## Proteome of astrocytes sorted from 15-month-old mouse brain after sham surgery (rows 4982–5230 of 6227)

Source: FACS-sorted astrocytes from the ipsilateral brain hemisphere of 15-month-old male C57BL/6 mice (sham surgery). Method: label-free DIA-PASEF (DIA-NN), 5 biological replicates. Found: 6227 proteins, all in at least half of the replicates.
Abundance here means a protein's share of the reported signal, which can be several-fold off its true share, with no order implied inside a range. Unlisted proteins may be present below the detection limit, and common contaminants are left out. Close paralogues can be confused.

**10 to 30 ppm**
Gene name	Name
Abcd4	Lysosomal cobalamin transporter ABCD4
Actr5	Actin-related protein 5
Adcy2	Adenylate cyclase type 2
Agmo	Alkylglycerol monooxygenase
Ahdc1	Transcription factor Gibbin
Alg11	GDP-Man:Man(3)GlcNAc(2)-PP-Dol alpha-1,2-mannosyltransferase
Ank1	Ankyrin-1
Ankrd45	Ankyrin repeat domain-containing protein 45
Ano6	Anoctamin-6
Anxa8	Annexin A8
Arhgap18	Rho GTPase-activating protein 18
Arhgef1	Rho guanine nucleotide exchange factor 1
Arhgef40	Rho guanine nucleotide exchange factor 40
Arih2	E3 ubiquitin-protein ligase ARIH2
Arsk	Arylsulfatase K
Asb13	Ankyrin repeat and SOCS box protein 13
Atl1	Atlastin-1
Atp11a	Phospholipid-transporting ATPase IH
Bbs9	Protein PTHB1
Bcap29	B-cell receptor-associated protein 29
Bcl9l	B-cell CLL/lymphoma 9-like protein
Bod1	Biorientation of chromosomes in cell division protein 1
Brcc3	Lys-63-specific deubiquitinase BRCC36
Brd9	Bromodomain-containing protein 9
Btaf1	B-TFIID TATA-box binding protein associated factor 1
Bud31	Protein BUD31 homolog
Bysl	Bystin
C4b	Complement C4-B
Cabin1	Calcineurin-binding protein cabin-1
Calcoco1	Calcium-binding and coiled-coil domain-containing protein 1
Camkk2	Calcium/calmodulin-dependent protein kinase kinase 2
Capsl	Calcyphosin-like protein
Ccdc12	Coiled-coil domain-containing protein 12
Ccdc85a	Coiled-coil domain-containing protein 85A
Ccser2	Serine-rich coiled-coil domain-containing protein 2
Cdk16	Cyclin-dependent kinase 16
Cdk19	Cyclin-dependent kinase 19
Cdk9	Cyclin-dependent kinase 9
Cdkal1	Threonylcarbamoyladenosine tRNA methylthiotransferase
Cep350	Centrosome-associated protein 350
Cfap161	Cilia- and flagella-associated protein 161
Chd6	Chromodomain-helicase-DNA-binding protein 6
Cimap1b	Ciliary microtubule associated protein 1B
Clxn	Calaxin
Cnnm3	Metal transporter CNNM3
Cnot4	CCR4-NOT transcription complex subunit 4
Cnst	Consortin
Cog3	Conserved oligomeric Golgi complex subunit 3
Copz2	Coatomer subunit zeta-2
Cradd	Death domain-containing protein CRADD
Ctdsp1	Carboxy-terminal domain RNA polymerase II polypeptide A small phosphatase 1
Ctnna3	Catenin alpha-3
Cttnbp2nl	CTTNBP2 N-terminal-like protein
Cxxc1	CXXC-type zinc finger protein 1
Dab2ip	Disabled homolog 2-interacting protein
Dcdc2	Doublecortin domain-containing protein 2
Dcun1d2	DCN1-like protein 2
Ddx50	ATP-dependent RNA helicase DDX50
Derpc	Decreased expression in renal and prostate cancer protein
Dhx29	ATP-dependent RNA helicase DHX29
Diras2	GTP-binding protein Di-Ras2
Dmap1	DNA methyltransferase 1-associated protein 1
Dnai4	Dynein axonemal intermediate chain 4
Dnajc17	DnaJ homolog subfamily C member 17
Dnttip1	Deoxynucleotidyltransferase terminal-interacting protein 1
Dvl2	Segment polarity protein dishevelled homolog DVL-2
Dym	Dymeclin
Dync2i2	Cytoplasmic dynein 2 intermediate chain 2
E2f4	Transcription factor E2F4
Eef1akmt1	EEF1A lysine methyltransferase 1
Efcab14	EF-hand calcium-binding domain-containing protein 14
Efcab2	Dynein regulatory complex protein 8
Ehbp1	EH domain-binding protein 1
Ehd2	EH domain-containing protein 2
Ei24	Etoposide-induced protein 2.4
Eif2b3	Translation initiation factor eIF2B subunit gamma
Engase	Cytosolic endo-beta-N-acetylglucosaminidase
Eno3	Beta-enolase
Entpd6	Ectonucleoside triphosphate diphosphohydrolase 6
Etfbkmt	Electron transfer flavoprotein beta subunit lysine methyltransferase
Etv6	Transcription factor ETV6
Evi5	Ecotropic viral integration site 5 protein
Evl	Ena/VASP-like protein
F11r	Junctional adhesion molecule A
Fadd	FAS-associated death domain protein
Fam13c	Protein FAM13C
Fam20a	Pseudokinase FAM20A
Fbf1	Fas-binding factor 1
Fbxo38	F-box only protein 38
Flii	Protein flightless-1 homolog
Foxk2	Forkhead box protein K2
Gan	Gigaxonin
Gas7	Growth arrest-specific protein 7
Gdap2	Ganglioside-induced differentiation-associated protein 2
Ghdc	GH3 domain-containing protein
Gjc2	Gap junction gamma-2 protein
Gpatch11	G patch domain-containing protein 11
Gprasp1	G-protein coupled receptor-associated sorting protein 1
Gprasp2	G-protein coupled receptor-associated sorting protein 2
Gtf2e1	General transcription factor IIE subunit 1
Hax1	HCLS1-associated protein X-1
Hdac6	Protein deacetylase HDAC6
Hddc3	Guanosine-3',5'-bis(diphosphate) 3'-pyrophosphohydrolase MESH1
Heatr1	HEAT repeat-containing protein 1
Hectd4	HECT domain E3 ubiquitin protein ligase 4
Hmox1	Heme oxygenase 1
Hpdl	4-hydroxyphenylpyruvate dioxygenase-like protein
Htatip2	Protein HTATIP2
Ints4	Integrator complex subunit 4
Ints6	Integrator complex subunit 6
Itfg2	KICSTOR complex protein ITFG2
Itsn2	Intersectin-2
Jmjd1c	Probable JmjC domain-containing histone demethylation protein 2C
Kcnn2	Small conductance calcium-activated potassium channel protein 2
Kdm3b	Lysine-specific demethylase 3B
Kdm5b	Lysine-specific demethylase 5B
Kif13a	Kinesin-like protein KIF13A
Klhl9	Kelch-like protein 9
Lca5	Lebercilin
Lcat	Phosphatidylcholine-sterol acyltransferase
Lgals8	Galectin-8
Lpcat2	Lysophosphatidylcholine acyltransferase 2
Lrrc8d	Volume-regulated anion channel subunit LRRC8D
Lysmd1	LysM and putative peptidoglycan-binding domain-containing protein 1
Man1a1	Mannosyl-oligosaccharide 1,2-alpha-mannosidase IA
Man1a2	Mannosyl-oligosaccharide 1,2-alpha-mannosidase IB
Maneal	Glycoprotein endo-alpha-1,2-mannosidase-like protein
Map4k4	Mitogen-activated protein kinase kinase kinase kinase 4
Mapda	N6-Methyl-AMP deaminase
Mdh1b	Putative malate dehydrogenase 1B
Meaf6	Chromatin modification-related protein MEAF6
Megf10	Multiple epidermal growth factor-like domains protein 10
Mlst8	Target of rapamycin complex subunit LST8
Mphosph10	U3 small nucleolar ribonucleoprotein protein MPP10
Mrpl11	Large ribosomal subunit protein uL11m
Mrtfb	Myocardin-related transcription factor B
Msh2	DNA mismatch repair protein Msh2
Mthfd2l	Bifunctional methylenetetrahydrofolate dehydrogenase/cyclohydrolase 2, mitochondrial
Mtif2	Translation initiation factor IF-2, mitochondrial
Mto1	5-taurinomethyluridine-[tRNA] synthase subunit MTO1, mitochondrial
Mvb12a	Multivesicular body subunit 12A
Naa35	N-alpha-acetyltransferase 35, NatC auxiliary subunit
Nelfe	Negative elongation factor E
Neo1	Neogenin
Nfkb1	Nuclear factor NF-kappa-B p105 subunit
Nol11	Nucleolar protein 11
Nol8	Nucleolar protein 8
Nop16	Nucleolar protein 16
Nt5e	5'-nucleotidase
Nubp2	Cytosolic Fe-S cluster assembly factor NUBP2
Nudt17	m7GpppN-mRNA hydrolase NUDT17
Nxt2	NTF2-related export protein 2
Odad2	Outer dynein arm-docking complex subunit 2
Optn	Optineurin
Pacrg	Parkin coregulated gene protein homolog
Pam	Peptidyl-glycine alpha-amidating monooxygenase
Parp3	Protein mono-ADP-ribosyltransferase PARP3
Pcdh10	Protocadherin 10
Pdcd11	Protein RRP5 homolog
Pdcd4	Programmed cell death protein 4
Pde4b	Phosphodiesterase
Pdk4	[Pyruvate dehydrogenase (acetyl-transferring)] kinase isozyme 4, mitochondrial
Pdlim7	PDZ and LIM domain protein 7
Pgs1	CDP-diacylglycerol--glycerol-3-phosphate 3-phosphatidyltransferase, mitochondrial
Phactr4	Phosphatase and actin regulator 4
Phip	PH-interacting protein
Pik3c2a	Phosphatidylinositol 4-phosphate 3-kinase C2 domain-containing subunit alpha
Pip4p1	Type 1 phosphatidylinositol 4,5-bisphosphate 4-phosphatase
Pkia	cAMP-dependent protein kinase inhibitor alpha
Pkn1	Serine/threonine-protein kinase N1
Pnpo	Pyridoxine-5'-phosphate oxidase
Polg2	DNA polymerase subunit gamma-2
Polr3c	DNA-directed RNA polymerase III subunit RPC3
Pomgnt1	Protein O-linked-mannose beta-1,2-N-acetylglucosaminyltransferase 1
Ppp1r10	Serine/threonine-protein phosphatase 1 regulatory subunit 10
Ppp1r12b	Protein phosphatase 1 regulatory subunit 12B
Prune2	Protein prune homolog 2
Ptk2b	Protein-tyrosine kinase 2-beta
Ptpn9	Tyrosine-protein phosphatase non-receptor type 9
Pum3	Pumilio homolog 3
Pus7	Pseudouridylate synthase 7 homolog
Pusl1	tRNA pseudouridine synthase-like 1
Rb1cc1	RB1-inducible coiled-coil protein 1
Rbks	Ribokinase
Rdh13	Retinol dehydrogenase 13
Rfx1	MHC class II regulatory factor RFX1
Rif1	Telomere-associated protein RIF1
Rigi	Antiviral innate immune response receptor RIG-I
Riox2	Ribosomal oxygenase 2
Ripor1	Rho family-interacting cell polarization regulator 1
Rnf123	E3 ubiquitin-protein ligase RNF123
Rnf213	E3 ubiquitin-protein ligase RNF213
Rnf25	E3 ubiquitin-protein ligase RNF25
Rorb	Nuclear receptor ROR-beta
Rpgrip1l	Protein fantom
Rpia	Ribose-5-phosphate isomerase
Rpp14	Hydroxyacyl-thioester dehydratase type 2
Rrp9	U3 small nucleolar RNA-interacting protein 2
Rtf1	RNA polymerase-associated protein RTF1 homolog
Rxrb	Retinoic acid receptor RXR-beta
S100a14	Protein S100-A14
Sall1	Sal-like protein 1
Saxo4	Stabilizer of axonemal microtubules 4
Scara3	Scavenger receptor class A member 3
Scoc	Short coiled-coil protein
Sdccag8	Serologically defined colon cancer antigen 8 homolog
Sike1	Suppressor of IKBKE 1
Sipa1	Signal-induced proliferation-associated protein 1
Skic3	Superkiller complex protein 3
Skt	Sickle tail protein
Slc22a12	Solute carrier family 22 member 12
Slc24a2	Sodium/potassium/calcium exchanger 2
Slc25a35	Solute carrier family 25 member 35
Slc38a1	Sodium-coupled neutral amino acid symporter 1
Snph	Syntaphilin
Sox6	Transcription factor SOX-6
Spast	Spastin
Spen	Msx2-interacting protein
Srl	Sarcalumenin
Steep1	STING ER exit protein
Stk38	Serine/threonine-protein kinase 38
Strip1	Striatin-interacting protein 1
Sult4a1	Sulfotransferase 4A1
Syt12	Synaptotagmin-12
Taf5	Transcription initiation factor TFIID subunit 5
Tamm41	Phosphatidate cytidylyltransferase, mitochondrial
Tbrg4	FAST kinase domain-containing protein 4
Tcf4	Transcription factor 4
Tctn2	Tectonic-2
Tdrd7	Tudor domain-containing protein 7
Tigar	Fructose-2,6-bisphosphatase TIGAR
Timmdc1	Complex I assembly factor TIMMDC1, mitochondrial
Tmem167a	Protein kish-A
Tmem63a	Mechanosensitive cation channel TMEM63A
Toe1	Target of EGR1 protein 1
Trmu	Mitochondrial tRNA-specific 2-thiouridylase 1
Tsc1	Hamartin
Tspyl4	Testis-specific Y-encoded-like protein 4
Ubac1	Ubiquitin-associated domain-containing protein 1
Utp20	Small subunit processome component 20 homolog
Vps13b	Intermembrane lipid transfer protein VPS13B
Vps33b	Vacuolar protein sorting-associated protein 33B
Vps35l	VPS35 endosomal protein-sorting factor-like
Vps4b	Vacuolar protein sorting-associated protein 4B
Vps53	Vacuolar protein sorting-associated protein 53 homolog
Vwf	von Willebrand factor
Wiz	Protein Wiz
Zdhhc13	Palmitoyltransferase ZDHHC13
Zmiz1	Zinc finger MIZ domain-containing protein 1